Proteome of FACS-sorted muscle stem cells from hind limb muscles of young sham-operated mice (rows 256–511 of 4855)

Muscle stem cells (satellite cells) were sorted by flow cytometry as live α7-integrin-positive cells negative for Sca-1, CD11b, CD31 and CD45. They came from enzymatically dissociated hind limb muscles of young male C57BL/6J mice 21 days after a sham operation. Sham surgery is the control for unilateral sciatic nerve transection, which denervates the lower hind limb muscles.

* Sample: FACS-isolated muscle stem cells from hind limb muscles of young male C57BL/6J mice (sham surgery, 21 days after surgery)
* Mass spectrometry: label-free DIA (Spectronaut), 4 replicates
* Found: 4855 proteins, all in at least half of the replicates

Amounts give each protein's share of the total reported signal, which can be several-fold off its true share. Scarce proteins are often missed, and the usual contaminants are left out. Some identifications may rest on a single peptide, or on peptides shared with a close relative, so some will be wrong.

| rank | gene | accession | abundance (ppm) |
| --- | --- | --- | --- |
| 256 | Rps4x | P62702 | 700 |
| 257 | Cox6c | Q9CPQ1 | 700 |
| 258 | Ewsr1 | Q61545 | 700 |
| 259 | Cyb5r3 | Q9DCN2 | 690 |
| 260 | Sptbn1 | Q62261 | 690 |
| 261 | Atp5f1e | P56382 | 680 |
| 262 | Mylk | Q6PDN3 | 680 |
| 263 | Sptan1 | P16546 | 680 |
| 264 | Banf1 | O54962 | 670 |
| 265 | Fhl1 | P97447 | 670 |
| 266 | Gdi2 | Q61598 | 670 |
| 267 | Ube2n | P61089 | 670 |
| 268 | Rpl11 | Q9CXW4 | 660 |
| 269 | Arf3/Arf1 | P61205 | 660 |
| 270 | Rpl22 | P67984 | 660 |
| 271 | Adh5 | P28474 | 660 |
| 272 | Adh1 | P00329 | 660 |
| 273 | Nfia | Q02780 | 660 |
| 274 | Pabpc1 | P29341 | 660 |
| 275 | Hnrnpf | Q9Z2X1 | 650 |
| 276 | Psme1 | P97371 | 650 |
| 277 | Fermt2 | Q8CIB5 | 650 |
| 278 | Ldhb | P16125 | 650 |
| 279 | Anp32a | O35381 | 650 |
| 280 | Tln1 | P26039 | 640 |
| 281 | Fxyd1 | Q9Z239 | 640 |
| 282 | Pgrmc1 | O55022 | 640 |
| 283 | Rpl7 | P14148 | 640 |
| 284 | Decr1 | Q9CQ62 | 630 |
| 285 | Tardbp | Q921F2 | 630 |
| 286 | Ivd | Q9JHI5 | 620 |
| 287 | Anxa1 | P10107 | 620 |
| 288 | Rac1 | P63001 | 620 |
| 289 | Adam10 | O35598 | 620 |
| 290 | Aldh3a1 | P47739 | 610 |
| 291 | Pgm5 | Q8BZF8 | 610 |
| 292 | Rpl6 | P47911 | 610 |
| 293 | Dpysl3 | Q62188 | 610 |
| 294 | H2ax | P27661 | 610 |
| 295 | Idh3a | Q9D6R2 | 610 |
| 296 | Itpr1 | P11881 | 610 |
| 297 | Golga2 | Q921M4 | 600 |
| 298 | Itga7 | Q61738 | 600 |
| 299 | Hspd1 | P63038 | 600 |
| 300 | Nucks1 | Q80XU3 | 600 |
| 301 | Khdrbs1 | Q60749 | 600 |
| 302 | Sumo2 | P61957 | 600 |
| 303 | Rpl38 | Q9JJI8 | 600 |
| 304 | Ywhaq | P68254 | 600 |
| 305 | Rpl31 | P62900 | 600 |
| 306 | Rps17 | P63276 | 600 |
| 307 | Rabl3 | Q9D4V7 | 590 |
| 308 | Psma7 | Q9Z2U0 | 590 |
| 309 | Coro1b | Q9WUM3 | 590 |
| 310 | Pdlim4 | P70271 | 590 |
| 311 | Sri | Q6P069 | 590 |
| 312 | Sucla2 | Q9Z2I9 | 590 |
| 313 | Rpl7a | P12970 | 580 |
| 314 | Glud1 | P26443 | 580 |
| 315 | Cdh13 | Q9WTR5 | 580 |
| 316 | Rpl13a | P19253 | 580 |
| 317 | Purb | O35295 | 580 |
| 318 | Csrp1 | P97315 | 580 |
| 319 | Eftud2 | O08810 | 580 |
| 320 | Cd36 | Q08857 | 570 |
| 321 | Fbl | P35550 | 570 |
| 322 | Hnrnph1 | O35737 | 570 |
| 323 | Hsp90aa1 | P07901 | 570 |
| 324 | H1-4 | P43274 | 570 |
| 325 | S100a11 | P50543 | 570 |
| 326 | Eif4a1 | P60843 | 570 |
| 327 | Eno3 | P21550 | 560 |
| 328 | Elavl1 | P70372 | 560 |
| 329 | Esyt1 | Q3U7R1 | 560 |
| 330 | Atp5mg | Q9CPQ8 | 560 |
| 331 | Rab7a | P51150 | 560 |
| 332 | Rbm3 | O89086 | 560 |
| 333 | Prkcsh | O08795 | 560 |
| 334 | Vdac1 | Q60932 | 560 |
| 335 | Myl9 | Q9CQ19 | 560 |
| 336 | Rpl12 | P35979 | 560 |
| 337 | Rps19 | Q9CZX8 | 560 |
| 338 | Fnbp1l | Q8K012 | 560 |
| 339 | Cnot6l | Q8VEG6 | 550 |
| 340 | Syne1 | Q6ZWR6 | 550 |
| 341 | Psma4 | Q9R1P0 | 550 |
| 342 | Canx | P35564 | 550 |
| 343 | Sgcd | P82347 | 550 |
| 344 | Rpl17 | Q9CPR4 | 550 |
| 345 | Hnrnpa0 | Q9CX86 | 540 |
| 346 | Septin2 | P42208 | 540 |
| 347 | Wdr1 | O88342 | 530 |
| 348 | Etfa | Q99LC5 | 530 |
| 349 | Cox4i1 | P19783 | 530 |
| 350 | Vwa8 | Q8CC88 | 530 |
| 351 | Oat | P29758 | 530 |
| 352 | Tinagl1 | Q99JR5 | 530 |
| 353 | Set | Q9EQU5 | 530 |
| 354 | Nme2 | Q01768 | 530 |
| 355 | Acadl | P51174 | 530 |
| 356 | Arhgdib | Q61599 | 530 |
| 357 | Uqcrfs1 | Q9CR68 | 520 |
| 358 | Uqcrc2 | Q9DB77 | 520 |
| 359 | Ermp1 | Q3UVK0 | 520 |
| 360 | Grn | P28798 | 520 |
| 361 | Dstn | Q9R0P5 | 520 |
| 362 | Acadvl | P50544 | 510 |
| 363 | Pdia6 | Q922R8 | 510 |
| 364 | Atp5pb | Q9CQQ7 | 510 |
| 365 | Vdac3 | Q60931 | 510 |
| 366 | Map2 | P20357 | 510 |
| 367 | Pygb | Q8CI94 | 510 |
| 368 | Pygm | Q9WUB3 | 510 |
| 369 | Ddost | O54734 | 500 |
| 370 | Pa2g4 | P50580 | 500 |
| 371 | Cbx3 | P23198 | 500 |
| 372 | Lta4h | P24527 | 500 |
| 373 | Tln2 | Q71LX4 | 500 |
| 374 | Map4 | P27546 | 500 |
| 375 | Acadm | P45952 | 500 |
| 376 | Rsu1 | Q01730 | 490 |
| 377 | Pfn1 | P62962 | 490 |
| 378 | Cirbp | P60824 | 490 |
| 379 | Syncrip | Q7TMK9 | 490 |
| 380 | Rpl10a | P53026 | 480 |
| 381 | Atp1a1 | Q8VDN2 | 480 |
| 382 | Snrpd3 | P62320 | 480 |
| 383 | Atp2b4 | Q6Q477 | 480 |
| 384 | Rps11 | P62281 | 480 |
| 385 | Cox6b1 | P56391 | 480 |
| 386 | Steap4 | Q923B6 | 480 |
| 387 | Anp32b | Q9EST5 | 480 |
| 388 | Dmd | P11531 | 480 |
| 389 | Rims2 | Q9EQZ7 | 480 |
| 390 | Nfib | P97863 | 480 |
| 391 | Eef1g | Q9D8N0 | 480 |
| 392 | Hivep3 | A2A884 | 480 |
| 393 | Rcc2 | Q8BK67 | 470 |
| 394 | Ndufa4 | Q62425 | 470 |
| 395 | Bcam | Q9R069 | 470 |
| 396 | Rps2 | P25444 | 470 |
| 397 | Gstm2 | P15626 | 470 |
| 398 | Hadha | Q8BMS1 | 470 |
| 399 | Glo1 | Q9CPU0 | 470 |
| 400 | Rpl28 | P41105 | 470 |
| 401 | Fh | P97807 | 470 |
| 402 | Ogdh | Q60597 | 470 |
| 403 | Eif5a | P63242 | 470 |
| 404 | Mpz | P27573 | 470 |
| 405 | Ripk4 | Q9ERK0 | 470 |
| 406 | Dync1h1 | Q9JHU4 | 470 |
| 407 | Dedd2 | Q8QZV0 | 470 |
| 408 | Api5 | O35841 | 460 |
| 409 | Mif | P34884 | 460 |
| 410 | Tagln | P37804 | 460 |
| 411 | Arhgap35 | Q91YM2 | 460 |
| 412 | Dek | Q7TNV0 | 460 |
| 413 | Por | P37040 | 460 |
| 414 | Yipf5 | Q9EQQ2 | 460 |
| 415 | Sdha | Q8K2B3 | 460 |
| 416 | Blvrb | Q923D2 | 460 |
| 417 | Acaa2 | Q8BWT1 | 460 |
| 418 | Arhgap1 | Q5FWK3 | 460 |
| 419 | Rpl27a | P14115 | 450 |
| 420 | Rpl13 | P47963 | 450 |
| 421 | Anxa11 | P97384 | 450 |
| 422 | Stip1 | Q60864 | 450 |
| 423 | Dlst | Q9D2G2 | 450 |
| 424 | Arpc4 | P59999 | 450 |
| 425 | Cyc1 | Q9D0M3 | 450 |
| 426 | Prdx3 | P20108 | 450 |
| 427 | Ube2i | P63280 | 450 |
| 428 | Pgam2 | O70250 | 450 |
| 429 | Rab1a | P62821 | 450 |
| 430 | Rpl18 | P35980 | 450 |
| 431 | Tubg1 | P83887 | 450 |
| 432 | Nedd8 | P29595 | 450 |
| 433 | Phb1 | P67778 | 450 |
| 434 | Hk1 | P17710 | 440 |
| 435 | Psap | Q61207 | 440 |
| 436 | Pdia4 | P08003 | 440 |
| 437 | Eif4h | Q9WUK2 | 440 |
| 438 | Ptges3 | Q9R0Q7 | 440 |
| 439 | Snrnp70 | Q62376 | 440 |
| 440 | Rpl9 | P51410 | 440 |
| 441 | Ppp2ca | P63330 | 440 |
| 442 | Rps26 | P62855 | 440 |
| 443 | Selenbp1 | P17563 | 440 |
| 444 | Kif21b | Q9QXL1 | 440 |
| 445 | Sdhb | Q9CQA3 | 440 |
| 446 | Gnas | P63094 | 440 |
| 447 | Ralb | Q9JIW9 | 440 |
| 448 | Cct8 | P42932 | 440 |
| 449 | Rab5a | Q9CQD1 | 430 |
| 450 | Nop56 | Q9D6Z1 | 430 |
| 451 | Aars1 | Q8BGQ7 | 430 |
| 452 | Macroh2a2 | Q8CCK0 | 430 |
| 453 | H2ac21 | Q64522 | 430 |
| 454 | Ckmt2 | Q6P8J7 | 430 |
| 455 | Rab11b | P46638 | 430 |
| 456 | Anxa4 | P97429 | 430 |
| 457 | Rps12 | P63323 | 430 |
| 458 | Capn2 | O08529 | 430 |
| 459 | Vcp | Q01853 | 420 |
| 460 | Rack1 | P68040 | 420 |
| 461 | Rpl23a | P62751 | 420 |
| 462 | Parva | Q9EPC1 | 420 |
| 463 | Rpl3 | P27659 | 420 |
| 464 | Rpl35a | O55142 | 410 |
| 465 | Ckb | Q04447 | 410 |
| 466 | Mtarc2 | Q922Q1 | 410 |
| 467 | Thop1 | Q8C1A5 | 410 |
| 468 | Aldh6a1 | Q9EQ20 | 410 |
| 469 | Esd | Q9R0P3 | 410 |
| 470 | Pgm2 | Q7TSV4 | 410 |
| 471 | Ddah2 | Q99LD8 | 410 |
| 472 | Ssr1 | Q9CY50 | 410 |
| 473 | Rpl24 | Q8BP67 | 400 |
| 474 | Ndufs1 | Q91VD9 | 400 |
| 475 | Hmgn2 | P09602 | 400 |
| 476 | Rps7 | P62082 | 400 |
| 477 | Atp5mf | P56135 | 400 |
| 478 | Hdhd5 | Q91WM2 | 400 |
| 479 | Enpep | P16406 | 400 |
| 480 | Rps5 | P97461 | 400 |
| 481 | Atic | Q9CWJ9 | 390 |
| 482 | Rpn2 | Q9DBG6 | 390 |
| 483 | Srl | Q7TQ48 | 390 |
| 484 | Pcp4l1 | Q6W8Q3 | 390 |
| 485 | Gpi | P06745 | 390 |
| 486 | C1qbp | O35658 | 390 |
| 487 | Lims1 | Q99JW4 | 390 |
| 488 | Hnrnpdl | Q9Z130 | 390 |
| 489 | Rrp1 | P56183 | 390 |
| 490 | Ube2v2 | Q9D2M8 | 390 |
| 491 | Septin8 | Q8CHH9 | 390 |
| 492 | Vapb | Q9QY76 | 390 |
| 493 | Rpl23 | P62830 | 390 |
| 494 | Acot1 | O55137 | 390 |
| 495 | Atp5if1 | O35143 | 380 |
| 496 | Ppp1ca | P62137 | 380 |
| 497 | P01864 | P01864 | 380 |
| 498 | Arf5 | P84084 | 380 |
| 499 | Capza1 | P47753 | 380 |
| 500 | Sub1 | P11031 | 380 |
| 501 | Cbr1 | P48758 | 380 |
| 502 | Vat1 | Q62465 | 380 |
| 503 | Ruvbl1 | P60122 | 380 |
| 504 | Aldh1a1 | P24549 | 380 |
| 505 | Rtn4 | Q99P72 | 380 |
| 506 | Sod2 | P09671 | 370 |
| 507 | Septin11 | Q8C1B7 | 370 |
| 508 | Ppp1r14b | Q62084 | 370 |
| 509 | Impa2 | Q91UZ5 | 370 |
| 510 | Hadh | Q61425 | 370 |
| 511 | Lbr | Q3U9G9 | 370 |